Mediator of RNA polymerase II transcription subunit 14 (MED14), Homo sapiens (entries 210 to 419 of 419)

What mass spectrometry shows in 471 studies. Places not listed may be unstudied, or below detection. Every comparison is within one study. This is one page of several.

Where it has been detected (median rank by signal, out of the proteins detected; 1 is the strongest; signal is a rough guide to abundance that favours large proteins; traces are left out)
- AsPC-1 cells [no. 3800 of 6700 (1 study)]
- Ishikawa cells [no. 3400 of 5400 (2 studies, 2000 to 4700)]
- QBI-293 cells [no. 3800 of 7000 (1 study)]
- MV4-11 cells [no. 3900 of 7000 (4 studies, 3600 to 4300)]
- peripheral blood leukemia cells [no. 3500 of 5600 (3 studies, 3300 to 3800)]
- K029A cells [no. 3800 of 6600 (1 study)]
- HFFF-TERT fibroblasts (Homo sapiens with human cytomegalovirus) [no. 3600 of 5800 (1 study)]
- EOL-1 cells [no. 3600 of 5900 (1 study)]
- hTERT RPE-1 cells [no. 4100 of 7800 (2 studies, 3000 to 5300)]
- OCI-AML3 cells [no. 3600 of 6000 (1 study)]
- HepG2 cells [no. 4200 of 7800 (7 studies, 2600 to 5100)]
- LM3 cells [no. 3400 of 5300 (1 study)]
- ML-2 cells [no. 3600 of 5800 (1 study)]
- embryoid bodies [no. 4000 of 7200 (1 study)]
- H4 cells [no. 3400 of 5100 (1 study)]
- A549 cells (Homo sapiens with Influenza B virus) [no. 3500 of 5300 (1 study)]
- iPSC-derived astrocytes (Homo sapiens with JC polyomavirus) [no. 4100 of 7600 (1 study)]
- DKFZ-BT66 cells [no. 3600 of 5700 (1 study)]
- NB4 cells [no. 3700 of 6000 (1 study)]
- HFFF-TERT fibroblasts [no. 4000 of 6900 (2 studies, 3200 to 4800)]
- Kasumi-1 cells [no. 3700 of 5900 (1 study)]
- iPSC-derived midbrain progenitor cells [no. 4000 of 6700 (1 study)]
- OCI-AML2 cells [no. 3500 of 5200 (2 studies, 3100 to 3900)]
- KG-1a cells [no. 3800 of 6000 (1 study)]
- SK-N-BE(2) cells [no. 3900 of 6600 (2 studies, 3000 to 4900)]
- DLD-1 cells [no. 4000 of 6600 (5 studies, 1700 to 4100)]
- LNCaP cells [no. 4000 of 6600 (3 studies, 2400 to 4200)]
- SD-1 cells [no. 3700 of 5700 (1 study)]
- U251 cells [no. 3600 of 5400 (1 study)]
- mammary xenograft tumor (Homo sapiens with Mus musculus) [no. 4400 of 8100 (1 study)]
- SNU-423 cells [no. 4000 of 6600 (1 study)]
- colorectal cancer organoids [no. 3900 of 6300 (2 studies, 3700 to 4100)]
- HFFF-TERT fibroblasts (Homo sapiens with Vaccinia virus) [no. 4100 of 6900 (2 studies, 3400 to 4800)]
- enteroids [no. 3900 of 6300 (1 study)]
- MCF10A cells [no. 4200 of 7200 (5 studies, 2900 to 4800)]
- NCI-H1975 cells [no. 4400 of 7900 (1 study)]
- UT-7 cells [no. 3800 of 5900 (1 study)]
- BLM cells [no. 4400 of 7700 (1 study)]
- SW620 cells [no. 4100 of 6800 (3 studies, 2800 to 4300)]
- iPSC-derived dopaminergic neurons [no. 4700 of 8800 (1 study)]
- LNCaP AI cells [no. 4100 of 6700 (1 study)]
- H441 cells [no. 4400 of 7700 (2 studies, 4300 to 4500)]
- SET-2 cells [no. 3800 of 5900 (1 study)]
- DKFZ-BT40 cells [no. 3800 of 5600 (1 study)]
- HMy2.C1R cells [no. 4400 of 7700 (1 study)]
- Hep3B2.1-7 cells [no. 4100 of 6600 (1 study)]
- PL-21 cells [no. 3800 of 5700 (1 study)]
- EBC-1 cells [no. 4200 of 7100 (1 study)]
- naive T cells [no. 3700 of 5400 (1 study)]
- ME-1 cells [no. 3800 of 5800 (1 study)]
- SK-MEL-147 cells [no. 4500 of 8000 (1 study)]
- OV231 cells [no. 4300 of 7200 (1 study)]
- SIG-M5 cells [no. 3900 of 5800 (1 study)]
- valve interstitial cells [no. 4400 of 7600 (1 study)]
- osteoblasts [no. 4300 of 7100 (1 study)]
- OVCAR-8 cells [no. 4100 of 6600 (1 study)]
- MM6 cells [no. 3900 of 5900 (1 study)]
- OV81.2 cells [no. 4300 of 7200 (1 study)]
- intestinal epithelial cell monolayers [no. 3800 of 5500 (1 study)]
- PLB-985 cells [no. 3900 of 5900 (1 study)]
- glioblastoma cells [no. 4800 of 8700 (2 studies, 4100 to 5500)]
- granulosa cells [no. 3900 of 5700 (1 study)]
- SKM-1 cells [no. 4000 of 6000 (1 study)]
- cerebral organoids [no. 4100 of 6300 (2 studies, 3300 to 4900)]
- OCI-AML5 cells [no. 4000 of 5900 (1 study)]
- WM239A cells [no. 4400 of 7200 (1 study)]
- T-REx-293 cells [no. 4900 of 8900 (1 study)]
- induced neurons [no. 4500 of 7600 (3 studies, 3300 to 4600)]
- iPSC-derived myoblasts [no. 4000 of 5700 (1 study)]
- Mono-Mac-6 cells [no. 4100 of 6000 (1 study)]
- HEL92.1.7 cells [no. 4000 of 5800 (1 study)]
- LPS141 cells [no. 4300 of 6600 (1 study)]
- cholangiocytes [no. 4600 of 7500 (1 study)]
- iPSC-derived astrocytes [no. 4400 of 6800 (3 studies, 3000 to 4800)]
- ovarian tumor [no. 5000 of 8900 (1 study)]
- tumor [no. 4200 of 6200 (1 study)]
- synovial membrane [no. 4500 of 7000 (1 study)]
- HPAC cells [no. 4200 of 6100 (1 study)]
- DU145 cells [no. 4200 of 6000 (1 study)]
- Flp-In 293 cells [no. 4700 of 7700 (1 study)]
- brain [no. 4300 of 6300 (1 study)]
- MelJuSo cells [no. 4400 of 6700 (1 study)]
- PEO1 cells [no. 4300 of 6300 (1 study)]
- SK-MEL-2 cells [no. 4900 of 8000 (1 study)]
- dermal fibroblasts [no. 4600 of 7100 (2 studies, 3900 to 5300)]
- SW1990 cells [no. 4600 of 7000 (1 study)]
- foreskin fibroblasts [no. 4700 of 7200 (1 study)]
- THP-1 macrophages [no. 4400 of 6300 (2 studies, 3800 to 5000)]
- brain endothelial cells [no. 5100 of 8500 (1 study)]
- Panc-1 cells [no. 4500 of 6600 (5 studies, 2500 to 5200)]
- mesenchymal stem cells [no. 4700 of 7200 (2 studies, 4500 to 5000)]
- HUVEC [no. 5200 of 8500 (3 studies, 4000 to 5600)]
- patient-derived tumoroids [no. 4600 of 6600 (1 study)]
- IMR-90 cells [no. 4900 of 7500 (1 study)]
- Merkel cell carcinoma xenograft tumor (Homo sapiens with Mus musculus) [no. 5800 of 11000 (1 study)]
- kidney endothelial cells [no. 5200 of 8500 (1 study)]
- NCI-H2030 cells [no. 5100 of 7900 (1 study)]
- THP-1 macrophages (Homo sapiens with Vaccinia virus) [no. 4800 of 7200 (1 study)]
- lung endothelial cells [no. 5300 of 8500 (1 study)]
- aortic endothelial cells [no. 5300 of 8600 (1 study)]
- metastatic pancreatic ductal adenocarcinoma tumor [no. 4800 of 7000 (1 study)]
- endothelial colony forming cells [no. 5300 of 8300 (1 study)]
- placenta barrier model [no. 4800 of 7000 (1 study)]
- HEK293 Flp-In cells [no. 5400 of 8400 (1 study)]
- leukemic stem/progenitor cells [no. 5200 of 7800 (1 study)]
- blood outgrowth endothelial cells [no. 5400 of 8300 (1 study)]
- colon organoids [no. 5100 of 7500 (1 study)]
- liver endothelial cells [no. 5500 of 8400 (1 study)]
- cardiac endothelial cells [no. 5500 of 8400 (1 study)]
- mobilized peripheral blood CD34+ cells [no. 5500 of 8300 (1 study)]
- SEM cells [no. 5400 of 8100 (1 study)]
- colorectal tumor [no. 6500 of 10000 (1 study)]

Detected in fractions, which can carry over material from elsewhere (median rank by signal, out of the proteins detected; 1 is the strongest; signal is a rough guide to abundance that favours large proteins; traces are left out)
- glioblastoma cells, mitochondria-associated membranes [no. 700 of 7500 (1 study)]
- HEK293 cells, chromatin [no. 770 of 4500 (1 study)]
- HCT116 cells, nucleus [no. 720 of 3500 (2 studies, 610 to 820)]
- RPE1 cells, chromatin [no. 910 of 4600 (1 study)]
- Huh7 cells, nucleus [no. 910 of 4200 (1 study)]
- fibroblasts, nucleus (Homo sapiens with Murine respirovirus) [no. 1500 of 6600 (1 study)]
- foreskin fibroblasts, nucleus [no. 1200 of 4500 (1 study)]
- fibroblasts, nucleus [no. 1600 of 6600 (1 study)]

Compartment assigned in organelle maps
- nucleus [U2OS cells, NCI-H1568 cells, NCI-H1975 cells, NCI-H2009 cells, NCI-H727 cells, Flp-In 293 cells, SGBS preadipocytes, iNeurons]
- high-density nucleosol, including ribosome [HCC827 cells, MCF7 cells, U251 cells]

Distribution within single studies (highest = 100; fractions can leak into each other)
- RKO cells 100, induced pluripotent stem cells 50, HT-29 cells 38
- KYSE-270 cells 100, SU.86.86 cells 76, COR-L24 cells 51, TT cells 43
- Panc 10.05 cells 100, PANC-1 cells 47, MIA PaCa-2 cells 45, AsPC-1 cells 40, down to SW1990 cells 21
- SK-OV-3 cells 100, KURAMOCHI cells 78, NIH:OVCAR-3 cells 53, JHOC-5 cells 50, down to OVSAHO cells 27
- fractions of MDA-MB-231 cells: small extracellular vesicles 100, blebbisomes 26, large extracellular vesicles 25, motile vesicles 19

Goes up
- laser-microdissected epithelial cells from human fallopian tube lesions and high-grade serous carcinoma | invasive carcinoma vs FOXJ1-negative epithelium | 1.6× (n=6)
- crude chromatin fraction of human HEK293 cells | heat shock vs control | 1.8× (n=3)
- crude chromatin fraction of human HEK293 cells | heat shock followed by recovery vs control | 1.8× (n=3)
- H9 human embryonic stem cells differentiating into induced neurons by NGN2 induction | day 4 vs day 0 of neuronal differentiation | 1.3× (n=2)
- H9 human embryonic stem cells differentiating into induced neurons by NGN2 induction | day 6 vs day 0 of neuronal differentiation | 1.4× (n=2)
- human induced pluripotent stem cells 201B7 vs human dermal fibroblasts HDF1388 in culture | iPSC 201B7 vs parental dermal fibroblasts | 2.4× (n=3)
- human Ff-I01 iPSCs differentiated into hepatocyte-like cells in 2D culture | day 7 of differentiation vs day 0 iPSCs | 1.3× (n=3)
- human K029A melanoma cells | chronic BRAF-inhibitor resistant vs parental, both DMSO-treated | 1.4× (n=3)
- human U251 glioblastoma cells under continuous temozolomide treatment | temozolomide for 6 days vs untreated | 1.6× (n=5)

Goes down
- human 22Rv1 prostate cancer cells | PeS-9 (4 µM, 48 h) vs DMSO vehicle | 1.8× (n=3)
- human A549 lung adenocarcinoma cells | dexamethasone (1 µM, 48 h) vs untreated | 1.7× (n=4)
- human A549-ACE2 cells | SARS-CoV-2 infection (24 h) vs mock | 1.6× (n=4)
- human CHLA-10 Ewing sarcoma cells with doxycycline-inducible EWSR1-FLI1 shRNA | doxycycline-induced EWSR1-FLI1 knockdown vs untreated | 1.7× (n=3)
- 10-week cortical organoids differentiated from human induced pluripotent stem cells vs human induced pluripotent stem cells (UCLiOO017-A-1 line) | cortical organoids (IDMA medium) vs undifferentiated iPSCs | 1.9× (n=3)
- 10-week cortical organoids differentiated from human induced pluripotent stem cells vs human induced pluripotent stem cells (UCLiOO017-A-1 line) | cortical organoids (BrainPhys medium) vs undifferentiated iPSCs | 2.3× (n=3)
- human EW-7 Ewing sarcoma cells with doxycycline-inducible EWSR1-FLI1 shRNA | doxycycline-induced EWSR1-FLI1 knockdown vs untreated | 1.6× (n=3)
- human HEK293T cells | NDUFB10 knockout vs wild type | 1.6× (n=3)
- human HMC3 microglial cells | narciclasine (24 h) vs DMSO | 1.8× (n=3)
- human HMC3 microglial cells | Torin2 (24 h) vs DMSO | 1.6× (n=3)
- human Huh7.5 hepatoma cells transduced with lentivirus | Zika virus infection vs mock, in empty-vector control cells | 1.8× (n=4)
- human Huh7.5 hepatoma cells transduced with lentivirus | dengue virus 2 infection vs mock, in empty-vector control cells | 2× (n=5)
- induced hepatocytes differentiated from human iPSCs in culture vs human induced pluripotent stem cells | induced hepatocytes vs iPSCs, both control | 1.6× (n=5)
- H9 human embryonic stem cells differentiating into induced neurons by NGN2 induction | day 8 vs day 0 of neuronal differentiation | 1.4× (n=2)
- human iPSC-derived cardiomyocytes | day 60 vs day 5 of maturation, wild type | 3.3× (n=3)
- human iPSC-derived endothelial cells vs human induced pluripotent stem cells | iPSC-derived endothelial cells (day 21) vs undifferentiated iPSCs | 1.9× (n=3)
- human KOLF2.1J iPSCs differentiated into neurons in culture | day 7 of neuronal differentiation vs undifferentiated iPSCs | 1.6× (n=5)
- human KOLF2.1J iPSCs differentiated into neurons in culture | day 10 of neuronal differentiation vs undifferentiated iPSCs | 2× (n=5)
- human KOLF2.1J iPSCs differentiated into neurons in culture | day 14 of neuronal differentiation vs undifferentiated iPSCs | 2.6× (n=5)
- human KOLF2.1J iPSCs differentiated into neurons in culture | day 21 of neuronal differentiation vs undifferentiated iPSCs | 2.6× (n=5)
- human KOLF2.1J iPSCs differentiated into neurons in culture | day 28 of neuronal differentiation vs undifferentiated iPSCs | 3.2× (n=5)
- human jejunal enteroids derived from adult stem cells | apical-out suspension culture vs Matrigel culture, both in differentiation medium for 6 days | 3.9× (n=4)
- human MDA-MB-231 breast cancer cells | palbociclib (7 days) vs DMSO, in serum-containing medium | 1.4× (n=2)
- human MDA-MB-231 breast cancer cells | palbociclib (7 days) vs DMSO, serum-free medium for the last 24 h | 1.4× (n=3)
- human MDA-MB-231 triple-negative breast cancer cells | radioresistant vs parental (radiosensitive) | 2× (n=3)
- human OV231 ovarian cancer cells | wheldone (1 µM, 24 h) vs DMSO | 1.5× (n=3)
- human ReNcell neural stem cells differentiated into neurons | day 18 vs day 0 of neuronal induction, 2D culture | 1.7× (n=2)
- human SUM159 breast cancer cells | MZ1-resistant vs parental | 2× (n=4)
- chromatin fraction of human U2OS cells | H2O2 (60 min) vs untreated | 1.6× (n=4)
- tissue-engineered human veins | reconditioning with whole blood vs decellularized | 1.6× (n=15)

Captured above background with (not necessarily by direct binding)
- anti-HA pull-downs from human cultured cells arrested in mitosis with nocodazole and treated with BI-2536 | PLK1-3HA pull-down vs control pull-down | 6.8× (n=6)
- BioID streptavidin pull-downs of BirA*-GR from human Flp-In T-REx 293 cells vs streptavidin pull-downs of BirA* control from human Flp-In T-REx 293 cells | BirA*-GR pull-down vs BirA* alone, both with dexamethasone | 31× (n=2)
- streptavidin pull-downs of BioID-labelled proteins from human Flp-In T-REx 293 cells | PIH1D1 BioID vs EGFP BioID, with FBS | quantified only in PIH1D1 FBS (n=3)
- streptavidin pull-downs from human HCT116 cells | base-edited endogenous p53-BirA* fusion vs uncut T2A-BirA* cells (no guide RNA) | 13× (n=3)
- Strep-HA-tag pull-downs from doxycycline-induced human HEK293 Flp-In T-REx cells | N-terminally tagged UBASH3B pull-down vs GFP control pull-down | quantified only in UBASH3B N-tag (n=3)
- anti-FLAG pull-downs from human Flp-In T-REx HEK293 cells inducibly expressing V5-FLAG-tagged GCase or empty vector | E326K GCase pull-down vs empty vector control | 25× (n=2)
- streptavidin pull-downs of biotinylated proteins from human HEK293 Flp-In T-REx cells expressing FLAG-TurboID constructs | RNPS1 C-terminal deletion-TurboID vs NLS-TurboID control | quantified only in RNPS1 DelC (n=4)
- streptavidin pull-downs of biotinylated proteins from human HEK293T cells expressing miniTurbo fusions | NRF2 E79Q miniTurbo pull-down vs NLS-miniTurbo control | quantified only in NRF2 E79Q (n=3)
- anti-FLAG pull-downs from human HEK293T cells expressing dCas9 and a CXCR4-targeting gRNA | MCP-BEL1-VP16x2 pull-down vs unfused MCP pull-down | quantified only in BEL1-VP16x2 (n=4)
- anti-FLAG pull-downs from human HEK293T cells expressing dCas9 and a CXCR4-targeting gRNA | MCP-VP16x2-BEL1 pull-down vs unfused MCP pull-down | quantified only in VP16x2-BEL1 (n=4)
- RNA-binding protein pull-downs from human Jurkat T cells co-incubated with EVs from RBE cells | EV RNA-tagged pull-down vs control, 5 h co-incubation | 4.7× (n=3)
- anti-IgG, anti-CXXC1 and anti-SETD1 immunoprecipitations from human multiple myeloma cells | CXXC1 pull-down vs IgG control | quantified only in CXXC1 IP (n=4)
- streptavidin pull-downs of biotinylated proteins from human RKO cells expressing TurboID-TRIM52 vs streptavidin pull-downs of biotinylated proteins from human RKO cells expressing TurboID-EGFP | TurboID-TRIM52 pull-down vs TurboID-EGFP pull-down, both with epoxomicin | 3.5× (n=3)
- immunoprecipitates from human TEX cells | anti-CDK8 pull-down vs control IgG | quantified only in CDK8 DMSO (n=3)
- BioID proximity-labelled proteins from human T-REx HEK293 cells | NS5 BioID vs negative control | 4.7× (n=4)
- anti-HA pull-downs of the chromatin fraction from human U2OS SPT6-AID cells | HA-RPB3 pull-down vs untagged control pull-down | quantified only in HA-RPB3 control (n=3)
- anti-GFP nanobody pull-downs from nuclear extracts of human U2OS cells | YFP-PML pull-down vs wild-type control pull-down, both untreated | 3.3× (n=4)
- anti-GFP nanobody pull-downs from nuclear extracts of human U2OS cells | YFP-PML pull-down vs wild-type control pull-down, both treated with 1 uM arsenic for 2 h | 3.1× (n=4)

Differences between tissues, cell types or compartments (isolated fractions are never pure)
- Homo sapiens CD4+ T cells | nucleus vs cytosol, resting cells | 3.4× higher (n=3)
- Homo sapiens | foreskin fibroblasts vs HS980 embryonic stem cells | 1.7× lower (n=3)
- Homo sapiens foreskin fibroblasts | nuclear vs cytoplasmic fraction, mock-infected | quantified only in Nucleus mock (n=3)
- Homo sapiens | HUVECs vs iPSCs | 3× lower (n=3)
- Homo sapiens | KURAMOCHI vs OVSAHO cells | 2.6× higher (n=6)
- Homo sapiens | KURAMOCHI vs CAOV3 cells | 2× higher (n=6)
- extracellular vesicles from human MDA-MB-231 breast cancer cells | MoVes vs small EVs | 5× lower (n=3)
- Homo sapiens | RKO cells vs iPSCs | 2× higher (n=3)

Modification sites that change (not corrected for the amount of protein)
- K188 acetylation (O60244): human HAP1 cells | HDAC3 knockout with catalytically inactive HDAC3 vs wild type | 1.4× higher (n=3)
- S1128 phosphorylation (O60244): human OVCAR5 ovarian cancer cells | cisplatin for 24 h vs untreated, V5 control cells | 1.9× higher (n=4)
- S1136 phosphorylation (O60244): human OVCAR5 ovarian cancer cells | cisplatin for 24 h vs untreated, V5 control cells | 3.2× higher (n=4)
- S1136 phosphorylation (O60244): human OVCAR5 ovarian cancer cells | cisplatin for 24 h vs untreated, V5-CT45 cells | 2.3× higher (n=4)
- S1142 phosphorylation (O60244): human OVCAR5 ovarian cancer cells | cisplatin for 24 h vs untreated, V5 control cells | 3.5× higher (n=4)
- S1142 phosphorylation (O60244): human OVCAR5 ovarian cancer cells | cisplatin for 24 h vs untreated, V5-CT45 cells | 1.9× higher (n=4)
- S617 phosphorylation (O60244): human Jurkat T cells | activation for 6 h vs unstimulated | 2.9× higher (n=3)
- S617 phosphorylation (O60244): human Jurkat T cells | activation for 18 h vs unstimulated | 3.8× higher (n=3)
- S617 phosphorylation (O60244): human RC-K8 lymphoma cell clones | ZNF217 knockout vs wild type | 2.2× lower (n=4)
- S617 phosphorylation (O60244): human skin-derived mast cells cultured from skin | SCF (30 min) vs untreated | 1.8× higher (n=3)
- S617 phosphorylation (O60244): human skin-derived mast cells cultured from foreskin tissue | SCF (30 min) vs untreated | 1.8× higher (n=3)
- S977 phosphorylation (O60244): human DLD-1 cells | 10% serum (10 min) vs untreated | 2.4× higher (n=4)
- S977 phosphorylation (O60244): human SU-DHL-4 cells | additional 10% serum (10 min) vs untreated | 49× higher (n=4)
- S986 phosphorylation (O60244): human DLD-1 cells | 10% serum (10 min) vs untreated | 1.8× lower (n=4)
- S986 phosphorylation (O60244): human retinal pigment epithelial cells | USP7 inhibitor (2 h) vs untreated | 2.5× lower (n=3)
- S986 phosphorylation (O60244): human retinal pigment epithelial cells | USP7 inhibitor (4 h) vs untreated | 3.6× lower (n=2)
- S986 phosphorylation (O60244): human retinal pigment epithelial cells | okadaic acid vs untreated | 7.1× lower (n=3)
- S995 phosphorylation (O60244): human MIA PaCa-2 cells | 10% serum (10 min) vs untreated | 35× higher (n=4)